== TG 18:2_16:3_18:3 ==

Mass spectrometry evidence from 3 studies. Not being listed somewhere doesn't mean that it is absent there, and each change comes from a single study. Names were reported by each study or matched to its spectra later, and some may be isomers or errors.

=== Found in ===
• aerial parts (Arabidopsis thaliana)	1 study
• adipose tissue (Mus musculus)	1 study
• aerial parts (Oryza sativa)	1 study
• blood plasma (Rattus norvegicus)	1 study
• aerial parts (Solanum melongena)	1 study

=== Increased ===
• heat stress (38 °C, 1 day) vs control (22 °C) [upper-ground parts of 17-day-old Arabidopsis thaliana Col-0 plants grown on agar plates]: 47x (n=3)

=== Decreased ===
• after meal vs before meal, control low-fat diet [blood plasma of rats fed a low-fat control diet]: 1.8x (n=10)
• after meal vs before meal, high-fat diet [blood plasma of rats fed a high-fat diet]: 2.5x (n=10)
• high-fat diet vs low-fat control diet, before meal [blood plasma of rats fed a high-fat diet vs blood plasma of rats fed a low-fat control diet]: 3x (n=10)
• high-fat diet vs low-fat control diet, after meal [blood plasma of rats fed a high-fat diet vs blood plasma of rats fed a low-fat control diet]: 4.4x (n=10)